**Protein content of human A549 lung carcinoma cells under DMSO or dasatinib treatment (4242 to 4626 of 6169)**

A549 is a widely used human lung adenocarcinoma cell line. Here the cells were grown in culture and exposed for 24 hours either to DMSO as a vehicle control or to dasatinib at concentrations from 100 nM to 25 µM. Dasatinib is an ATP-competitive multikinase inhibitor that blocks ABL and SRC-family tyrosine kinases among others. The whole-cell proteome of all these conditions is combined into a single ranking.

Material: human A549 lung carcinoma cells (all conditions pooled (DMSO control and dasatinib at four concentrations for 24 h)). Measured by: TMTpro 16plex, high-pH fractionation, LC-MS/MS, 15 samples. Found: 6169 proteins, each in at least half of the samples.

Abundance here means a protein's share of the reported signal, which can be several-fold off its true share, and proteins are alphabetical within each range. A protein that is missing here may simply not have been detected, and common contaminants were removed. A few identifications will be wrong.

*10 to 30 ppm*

| gene | description |
| --- | --- |
| ACP2 | Lysosomal acid phosphatase |
| ADD3 | Gamma-adducin |
| ADIPOR1 | Adiponectin receptor protein 1 |
| AFAP1 | Actin filament-associated protein 1 |
| AHCYL2 | Adenosylhomocysteinase 3 |
| AKT1 | RAC-alpha serine/threonine-protein kinase |
| ALDH1L2 | Mitochondrial 10-formyltetrahydrofolate dehydrogenase |
| ALKBH1 | Nucleic acid dioxygenase ALKBH1 |
| ANK1 | Ankyrin-1 |
| ANKRD52 | Serine/threonine-protein phosphatase 6 regulatory ankyrin repeat subunit C |
| ANKS3 | Ankyrin repeat and SAM domain-containing protein 3 |
| ANO10 | Anoctamin-10 |
| ARL6IP4 | ADP-ribosylation factor-like protein 6-interacting protein 4 |
| ATF7IP | Activating transcription factor 7-interacting protein 1 |
| ATP6V0A2 | V-type proton ATPase 116 kDa subunit a 2 |
| ATR | Serine/threonine-protein kinase ATR |
| ATRN | Attractin |
| AURKB | Aurora kinase B |
| B4GAT1 | Beta-1,4-glucuronyltransferase 1 |
| BABAM1 | BRISC and BRCA1-A complex member 1 |
| BACC1 | BPTF-associated chromatin complex component 1 |
| BAG4 | BAG family molecular chaperone regulator 4 |
| BAZ2B | Bromodomain adjacent to zinc finger domain protein 2B |
| BCL9L | B-cell CLL/lymphoma 9-like protein |
| BICC1 | Protein bicaudal C homolog 1 |
| BICD1 | Protein bicaudal D homolog 1 |
| BIRC2 | Baculoviral IAP repeat-containing protein 2 |
| BLOC1S5 | Biogenesis of lysosome-related organelles complex 1 subunit 5 |
| BOLA1 | BolA-like protein 1 |
| BPGM | Bisphosphoglycerate mutase |
| BRD8 | Bromodomain-containing protein 8 |
| BTBD2 | BTB/POZ domain-containing protein 2 |
| BUD13 | BUD13 homolog |
| CACTIN | Splicing factor Cactin |
| CANT1 | Soluble calcium-activated nucleotidase 1 |
| CARD8 | Caspase recruitment domain-containing protein 8 |
| CARNMT1 | Carnosine N-methyltransferase |
| CARS2 | Probable cysteine--tRNA ligase, mitochondrial |
| CASP7 | Caspase-7 |
| CBR4 | 3-oxoacyl-[acyl-carrier-protein] reductase |
| CCDC167 | Coiled-coil domain-containing protein 167 |
| CCDC85C | Coiled-coil domain-containing protein 85C |
| CCDC9 | Coiled-coil domain-containing protein 9 |
| CCDC97 | Coiled-coil domain-containing protein 97 |
| CCNH | Cyclin-H |
| CCNK | Cyclin-K |
| CDA | Cytidine deaminase |
| CDC34 | Ubiquitin-conjugating enzyme E2 R1 |
| CDK7 | Cyclin-dependent kinase 7 |
| CDK8/CDK19 | Cyclin-dependent kinase 8 |
| CDKN2AIPNL | CDKN2AIP N-terminal-like protein |
| CDR2L | Cerebellar degeneration-related protein 2-like |
| CEP250 | Centrosome-associated protein CEP250 |
| CEP295 | Centrosomal protein of 295 kDa |
| CEP78 | Centrosomal protein of 78 kDa |
| CGN | Cingulin |
| CHM | Rab proteins geranylgeranyltransferase component A 1 |
| CHMP6 | Charged multivesicular body protein 6 |
| CIAO2B | Cytosolic iron-sulfur assembly component 2B |
| CIAO3 | Cytosolic iron-sulfur assembly component 3 |
| CLCN7 | H(+)/Cl(-) exchange transporter 7 |
| CLP1 | Polyribonucleotide 5'-hydroxyl-kinase Clp1 |
| CNOT7 | CCR4-NOT transcription complex subunit 7 |
| COL4A1 | Collagen alpha-1(IV) chain |
| COL5A1 | Collagen alpha-1(V) chain |
| COMMD1 | COMM domain-containing protein 1 |
| COMMD5 | COMM domain-containing protein 5 |
| CORO7 | Coronin-7 |
| CRYL1 | Lambda-crystallin homolog |
| CSGALNACT1 | Chondroitin sulfate N-acetylgalactosaminyltransferase 1 |
| CUTC | Copper homeostasis protein cutC homolog |
| CXorf38 | Uncharacterized protein CXorf38 |
| CYBRD1 | Plasma membrane ascorbate-dependent reductase CYBRD1 |
| CYP20A1 | Cytochrome P450 20A1 |
| CYP4F11 | Cytochrome P450 4F11 |
| DCAF1 | DDB1- and CUL4-associated factor 1 |
| DECR2 | Peroxisomal 2,4-dienoyl-CoA reductase [(3E)-enoyl-CoA-producing] |
| DERL1 | Derlin-1 |
| DHX34 | Probable ATP-dependent RNA helicase DHX34 |
| DHX8 | ATP-dependent RNA helicase DHX8 |
| DMXL2 | DmX-like protein 2 |
| DNAJB14 | DnaJ homolog subfamily B member 14 |
| DNAJC16 | DnaJ homolog subfamily C member 16 |
| DPH6 | Diphthine--ammonia ligase |
| DSN1 | Kinetochore-associated protein DSN1 homolog |
| DTD2 | D-aminoacyl-tRNA deacylase 2 |
| DTNB/DTNA | Dystrobrevin beta |
| ELOVL1 | Very long chain fatty acid elongase 1 |
| EML3 | Echinoderm microtubule-associated protein-like 3 |
| ENOSF1 | Mitochondrial enolase superfamily member 1 |
| ERAP1 | Endoplasmic reticulum aminopeptidase 1 |
| ERCC2 | General transcription and DNA repair factor IIH helicase subunit XPD |
| EXOG | Nuclease EXOG, mitochondrial |
| EXOSC3 | Exosome complex component RRP40 |
| EXOSC5 | Exosome complex component RRP46 |
| FAM169A | Soluble lamin-associated protein of 75 kDa |
| FAM177A1 | Protein FAM177A1 |
| FAM3C | Protein FAM3C |
| FBLIM1 | Filamin-binding LIM protein 1 |
| FGD6 | FYVE, RhoGEF and PH domain-containing protein 6 |
| FHIP2A | FHF complex subunit HOOK interacting protein 2A |
| FKBP14 | Peptidyl-prolyl cis-trans isomerase FKBP14 |
| FN3KRP | Ketosamine-3-kinase |
| FNBP4 | Formin-binding protein 4 |
| FOXK2 | Forkhead box protein K2 |
| GEMIN6 | Gem-associated protein 6 |
| GEMIN8 | Gem-associated protein 8 |
| GFPT2 | Glutamine--fructose-6-phosphate aminotransferase [isomerizing] 2 |
| GGA3 | ADP-ribosylation factor-binding protein GGA3 |
| GKAP1 | G kinase-anchoring protein 1 |
| GMPPB | Mannose-1-phosphate guanylyltransferase catalytic subunit beta |
| GOLT1B | Vesicle transport protein GOT1B |
| GPR89B/GPR89A | Golgi pH regulator B |
| GRB10 | Growth factor receptor-bound protein 10 |
| GSTZ1 | Maleylacetoacetate isomerase |
| GTF2A1 | Transcription initiation factor IIA subunit 1 |
| HAUS3 | HAUS augmin-like complex subunit 3 |
| HAUS5 | HAUS augmin-like complex subunit 5 |
| HAX1 | HCLS1-associated protein X-1 |
| HDAC3 | Histone deacetylase 3 |
| HEATR3 | HEAT repeat-containing protein 3 |
| HEATR5A | HEAT repeat-containing protein 5A |
| HEBP2 | Heme-binding protein 2 |
| HERC1 | Probable E3 ubiquitin-protein ligase HERC1 |
| HIRIP3 | HIRA-interacting protein 3 |
| HLA-H | Putative HLA class I histocompatibility antigen, alpha chain H |
| HSPA13 | Heat shock 70 kDa protein 13 |
| HYPK | Huntingtin-interacting protein K |
| IFT81 | Intraflagellar transport protein 81 homolog |
| IGSF3 | Immunoglobulin superfamily member 3 |
| IKBKB | Inhibitor of nuclear factor kappa-B kinase subunit beta |
| INTS11 | Integrator complex subunit 11 |
| INTS3 | Integrator complex subunit 3 |
| IRF2BPL | Probable E3 ubiquitin-protein ligase IRF2BPL |
| ISG20L2 | Interferon-stimulated 20 kDa exonuclease-like 2 |
| KATNA1 | Katanin p60 ATPase-containing subunit A1 |
| KDM3A | Lysine-specific demethylase 3A |
| KDM5C | Lysine-specific demethylase 5C |
| KIAA1143 | Uncharacterized protein KIAA1143 |
| KIF13A | Kinesin-like protein KIF13A |
| KIF14 | Kinesin-like protein KIF14 |
| KIFC1 | Kinesin-like protein KIFC1 |
| KIN | DNA/RNA-binding protein KIN17 |
| KNTC1 | Kinetochore-associated protein 1 |
| KPNA3 | Importin subunit alpha-4 |
| KRAS | GTPase KRas |
| L1RE1 | LINE-1 retrotransposable element ORF1 protein |
| LNPK | Endoplasmic reticulum junction formation protein lunapark |
| MAEA | E3 ubiquitin-protein transferase MAEA |
| MAFK | Transcription factor MafK |
| MAPK9 | Mitogen-activated protein kinase 9 |
| MASTL | Serine/threonine-protein kinase greatwall |
| MBP | Myelin basic protein |
| MCM3AP | Germinal-center associated nuclear protein |
| MCUR1 | Mitochondrial calcium uniporter regulator 1 |
| MDP1 | Magnesium-dependent phosphatase 1 |
| ME3 | NADP-dependent malic enzyme, mitochondrial |
| MED15 | Mediator of RNA polymerase II transcription subunit 15 |
| MED18 | Mediator of RNA polymerase II transcription subunit 18 |
| MED23 | Mediator of RNA polymerase II transcription subunit 23 |
| MED24 | Mediator of RNA polymerase II transcription subunit 24 |
| MIOS | GATOR2 complex protein MIOS |
| MLLT3 | Protein AF-9 |
| MOB2 | MOB kinase activator 2 |
| MRPL18 | Large ribosomal subunit protein uL18m |
| MRPL21 | Large ribosomal subunit protein bL21m |
| MRPL50 | Large ribosomal subunit protein mL50 |
| MRPL55 | Large ribosomal subunit protein mL55 |
| MT-ND4 | NADH-ubiquinone oxidoreductase chain 4 |
| MTARC2 | Mitochondrial amidoxime reducing component 2 |
| MTCL2 | Microtubule cross-linking factor 2 |
| MTFMT | Methionyl-tRNA formyltransferase, mitochondrial |
| MTMR6 | Phosphatidylinositol-3,5-bisphosphate 3-phosphatase MTMR6 |
| MYO15B | Unconventional myosin-XVB |
| MYO1D | Unconventional myosin-Id |
| NAA30 | N-alpha-acetyltransferase 30 |
| NAB2 | NGFI-A-binding protein 2 |
| NABP2 | SOSS complex subunit B1 |
| NADSYN1 | Glutamine-dependent NAD(+) synthetase |
| NANP | N-acylneuraminate-9-phosphatase |
| NCAPH2 | Condensin-2 complex subunit H2 |
| NES | Nestin |
| NGRN | Neugrin |
| NMRAL1 | NmrA-like family domain-containing protein 1 |
| NOL3 | Nucleolar protein 3 |
| NOTCH2 | Neurogenic locus notch homolog protein 2 |
| NOVA1 | RNA-binding protein Nova-1 |
| NSD3 | Histone-lysine N-methyltransferase NSD3 |
| NUDT16L1 | Tudor-interacting repair regulator protein |
| NVL | Nuclear valosin-containing protein-like |
| OGFOD2 | 2-oxoglutarate and iron-dependent oxygenase domain-containing protein 2 |
| OSBPL10 | Oxysterol-binding protein-related protein 10 |
| OSBPL11 | Oxysterol-binding protein-related protein 11 |
| OSMR | Oncostatin-M-specific receptor subunit beta |
| P3H3 | Prolyl 3-hydroxylase 3 |
| PALM2AKAP2 | PALM2-AKAP2 fusion protein |
| PAPOLG | Poly(A) polymerase gamma |
| PARP14 | Protein mono-ADP-ribosyltransferase PARP14 |
| PCCB | Propionyl-CoA carboxylase beta chain, mitochondrial |
| PDCL | Phosducin-like protein |
| PDE4D | 3',5'-cyclic-AMP phosphodiesterase 4D |
| PDGFRB | Platelet-derived growth factor receptor beta |
| PDSS2 | All trans-polyprenyl-diphosphate synthase PDSS2 |
| PEX1 | Peroxisomal ATPase PEX1 |
| PEX19 | Peroxisomal biogenesis factor 19 |
| PEX3 | Peroxisomal biogenesis factor 3 |
| PFKFB2 | 6-phosphofructo-2-kinase/fructose-2,6-bisphosphatase 2 |
| PHF23 | PHD finger protein 23 |
| PHF3 | PHD finger protein 3 |
| PHKG2 | Phosphorylase b kinase gamma catalytic chain, liver/testis isoform |
| PHYH | Phytanoyl-CoA dioxygenase, peroxisomal |
| PI4KA | Phosphatidylinositol 4-kinase alpha |
| PIP5K1A | Phosphatidylinositol 4-phosphate 5-kinase type-1 alpha |
| PLK1 | Serine/threonine-protein kinase PLK1 |
| POGLUT1 | Protein O-glucosyltransferase 1 |
| POLE2 | DNA polymerase epsilon subunit 2 |
| POLG | DNA polymerase subunit gamma-1 |
| POLG2 | DNA polymerase subunit gamma-2 |
| POLR1D | DNA-directed RNA polymerases I and III subunit RPAC2 |
| POLR3D | DNA-directed RNA polymerase III subunit RPC4 |
| PON3 | Serum paraoxonase/lactonase 3 |
| PPFIBP2 | Liprin-beta-2 |
| PPP1R18 | Phostensin |
| PPP1R2 | Protein phosphatase inhibitor 2 |
| PPP4R3B | Serine/threonine-protein phosphatase 4 regulatory subunit 3B |
| PRKAA2 | 5'-AMP-activated protein kinase catalytic subunit alpha-2 |
| PRKAB1 | 5'-AMP-activated protein kinase subunit beta-1 |
| PRSS23 | Serine protease 23 |
| PTPMT1 | Phosphatidylglycerophosphatase and protein-tyrosine phosphatase 1 |
| PTPRA | Receptor-type tyrosine-protein phosphatase alpha |
| PTPRM | Receptor-type tyrosine-protein phosphatase mu |
| PTTG1IP | Pituitary tumor-transforming gene 1 protein-interacting protein |
| R3HCC1 | R3H and coiled-coil domain-containing protein 1 |
| RAB2B | Ras-related protein Rab-2B |
| RABAC1 | Prenylated Rab acceptor protein 1 |
| RAD18 | E3 ubiquitin-protein ligase RAD18 |
| RB1 | Retinoblastoma-associated protein |
| RBFOX2/RBFOX1 | RNA binding protein fox-1 homolog 2 |
| RBKS | Ribokinase |
| RBM6 | RNA-binding protein 6 |
| RBM7 | RNA-binding protein 7 |
| RBMX2 | RNA-binding motif protein, X-linked 2 |
| RBSN | Rabenosyn-5 |
| RELB | Transcription factor RelB |
| RILPL1 | RILP-like protein 1 |
| RINT1 | RAD50-interacting protein 1 |
| RIPK2 | Receptor-interacting serine/threonine-protein kinase 2 |
| RMC1 | Regulator of MON1-CCZ1 complex |
| RMI2 | RecQ-mediated genome instability protein 2 |
| RMND5A | E3 ubiquitin-protein transferase RMND5A |
| RNASEH2C | Ribonuclease H2 subunit C |
| RNF181 | E3 ubiquitin-protein ligase RNF181 |
| RPS19BP1 | Active regulator of SIRT1 |
| RRAGC | Ras-related GTP-binding protein C |
| RTN4IP1 | NAD(P)H oxidoreductase RTN4IP1, mitochondrial |
| RXYLT1 | Ribitol-5-phosphate xylosyltransferase 1 |
| SCAF4 | SR-related and CTD-associated factor 4 |
| SDE2 | Splicing regulator SDE2 |
| SDSL | Serine dehydratase-like |
| SELENOI | Ethanolaminephosphotransferase 1 |
| SERPINB8 | Serpin B8 |
| SERPINE1 | Plasminogen activator inhibitor 1 |
| SIRT2 | NAD-dependent protein deacetylase sirtuin-2 |
| SLC29A1 | Equilibrative nucleoside transporter 1 |
| SLC30A5 | Proton-coupled zinc antiporter SLC30A5 |
| SLC35B2 | Adenosine 3'-phospho 5'-phosphosulfate transporter 1 |
| SLC39A7 | Zinc transporter SLC39A7 |
| SLFN11 | Schlafen family member 11 |
| SLMAP | Sarcolemmal membrane-associated protein |
| SMAD5/SMAD1 | Mothers against decapentaplegic homolog 5 |
| SMG9 | Nonsense-mediated mRNA decay factor SMG9 |
| SMIM26 | Small integral membrane protein 26 |
| SMOX | Spermine oxidase |
| SNAP25 | Synaptosomal-associated protein 25 |
| SNUPN | Snurportin-1 |
| SNX15 | Sorting nexin-15 |
| SOWAHC | Ankyrin repeat domain-containing protein SOWAHC |
| SP100 | Nuclear autoantigen Sp-100 |
| SP3 | Transcription factor Sp3 |
| SPAG1 | Sperm-associated antigen 1 |
| SPTY2D1 | Protein SPT2 homolog |
| STAMBPL1 | AMSH-like protease |
| STAT2 | Signal transducer and activator of transcription 2 |
| SUGP1 | SURP and G-patch domain-containing protein 1 |
| SYF2 | Pre-mRNA-splicing factor SYF2 |
| TAF12 | Transcription initiation factor TFIID subunit 12 |
| TAF6L | TAF6-like RNA polymerase II p300/CBP-associated factor-associated factor 65 kDa subunit 6L |
| TAF9 | Transcription initiation factor TFIID subunit 9 |
| TBC1D22A | TBC1 domain family member 22A |
| TBC1D24 | TBC1 domain family member 24 |
| TDP1 | Tyrosyl-DNA phosphodiesterase 1 |
| TEFM | Transcription elongation factor, mitochondrial |
| TEPSIN | AP-4 complex accessory subunit Tepsin |
| TEX264 | Testis-expressed protein 264 |
| THTPA | Thiamine-triphosphatase |
| TIMM10B | Mitochondrial import inner membrane translocase subunit Tim10 B |
| TIMM21 | Mitochondrial import inner membrane translocase subunit Tim21 |
| TIMM29 | Mitochondrial import inner membrane translocase subunit Tim29 |
| TIPIN | TIMELESS-interacting protein |
| TMEM11 | Transmembrane protein 11, mitochondrial |
| TMEM230 | Transmembrane protein 230 |
| TOM1L1 | TOM1-like protein 1 |
| TOMM22 | Mitochondrial import receptor subunit TOM22 homolog |
| TONSL | Tonsoku-like protein |
| TOP3A | DNA topoisomerase 3-alpha |
| TOP3B | DNA topoisomerase 3-beta-1 |
| TP53I11 | Tumor protein p53-inducible protein 11 |
| TRAF2 | TNF receptor-associated factor 2 |
| TRAPPC12 | Trafficking protein particle complex subunit 12 |
| TRIM33 | E3 ubiquitin-protein ligase TRIM33 |
| TRIM65 | E3 ubiquitin-protein ligase TRIM65 |
| TRIML2 | Probable E3 ubiquitin-protein ligase TRIML2 |
| TRIP4 | Activating signal cointegrator 1 |
| TSEN54 | tRNA-splicing endonuclease subunit Sen54 |
| TSPO | Translocator protein |
| TTC33 | Tetratricopeptide repeat protein 33 |
| TTC39C | Tetratricopeptide repeat protein 39C |
| TUFT1 | Tuftelin |
| TYMS | Thymidylate synthase |
| TYW5 | tRNA wybutosine-synthesizing protein 5 |
| UAP1 | UDP-N-acetylhexosamine pyrophosphorylase |
| UBA52 | Ubiquitin-ribosomal protein eL40 fusion protein |
| UBAP1 | Ubiquitin-associated protein 1 |
| UBL7 | Ubiquitin-like protein 7 |
| UBQLN4 | Ubiquilin-4 |
| UBR3 | E3 ubiquitin-protein ligase UBR3 |
| UNC119 | Protein unc-119 homolog A |
| USP16 | Ubiquitin carboxyl-terminal hydrolase 16 |
| USP48 | Ubiquitin carboxyl-terminal hydrolase 48 |
| VAMP3 | Vesicle-associated membrane protein 3 |
| VPS28 | Vacuolar protein sorting-associated protein 28 homolog |
| WDR13 | WD repeat-containing protein 13 |
| WIPI2 | WD repeat domain phosphoinositide-interacting protein 2 |
| WRN | Bifunctional 3'-5' exonuclease/ATP-dependent helicase WRN |
| XPO4 | Exportin-4 |
| YAE1 | Protein YAE1 homolog |
| YIF1B | Protein YIF1B |
| ZBTB11 | Zinc finger and BTB domain-containing protein 11 |
| ZBTB7B | Zinc finger and BTB domain-containing protein 7B |
| ZC3H8 | Zinc finger CCCH domain-containing protein 8 |
| ZCCHC9 | Zinc finger CCHC domain-containing protein 9 |
| ZDHHC5 | Palmitoyltransferase ZDHHC5 |
| ZGPAT | Zinc finger CCCH-type with G patch domain-containing protein |
| ZNF24 | Zinc finger protein 24 |
| ZNF281 | Zinc finger protein 281 |
| ZNF428 | Zinc finger protein 428 |
| ZNF830 | Zinc finger protein 830 |

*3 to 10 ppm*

| gene name | name |
| --- | --- |
| ANAPC10 | Anaphase-promoting complex subunit 10 |
| ARAP1 | Arf-GAP with Rho-GAP domain, ANK repeat and PH domain-containing protein 1 |
| ARL15 | ADP-ribosylation factor-like protein 15 |
| ATG9A | Autophagy-related protein 9A |
| BNIP2 | BCL2/adenovirus E1B 19 kDa protein-interacting protein 2 |
| CALM3/CALM2/CALM1 | Calmodulin-3 |
| CAMLG | Guided entry of tail-anchored proteins factor CAMLG |
| CEP192 | Centrosomal protein of 192 kDa |
| DBI | Acyl-CoA-binding protein |
| DNAJB6 | DnaJ homolog subfamily B member 6 |
| HID1 | Protein HID1 |
| HSD17B7 | 3-keto-steroid reductase/17-beta-hydroxysteroid dehydrogenase 7 |
| IGFBP4 | Insulin-like growth factor-binding protein 4 |
| INTS10 | Integrator complex subunit 10 |
| KCNAB2 | Voltage-gated potassium channel subunit beta-2 |
| LGMN | Legumain |
| MED30 | Mediator of RNA polymerase II transcription subunit 30 |
| MICAL3 | [F-actin]-monooxygenase MICAL3 |
| NAV1 | Neuron navigator 1 |
| NUDT14 | Uridine diphosphate glucose pyrophosphatase NUDT14 |
| OSGIN1 | Oxidative stress-induced growth inhibitor 1 |
| PIP4P1 | Type 1 phosphatidylinositol 4,5-bisphosphate 4-phosphatase |
| POLA2 | DNA polymerase alpha subunit B |
| POLR3C | DNA-directed RNA polymerase III subunit RPC3 |
| PPP2R5A | Serine/threonine-protein phosphatase 2A 56 kDa regulatory subunit alpha isoform |
| PRUNE1 | Exopolyphosphatase PRUNE1 |
| QSER1 | Glutamine and serine-rich protein 1 |
| RBPJ | Recombining binding protein suppressor of hairless |
| RIOK2 | Serine/threonine-protein kinase RIO2 |
| RSBN1 | Lysine-specific demethylase 9 |
| SHOC2 | Leucine-rich repeat protein SHOC-2 |
| SLC2A13 | Proton myo-inositol cotransporter |
| SRGAP1 | SLIT-ROBO Rho GTPase-activating protein 1 |
| TANC1 | Protein TANC1 |
| TCEAL4 | Transcription elongation factor A protein-like 4 |
| TMEM87A | Transmembrane protein 87A |
| USP4 | Ubiquitin carboxyl-terminal hydrolase 4 |
| ZNF384 | Zinc finger protein 384 |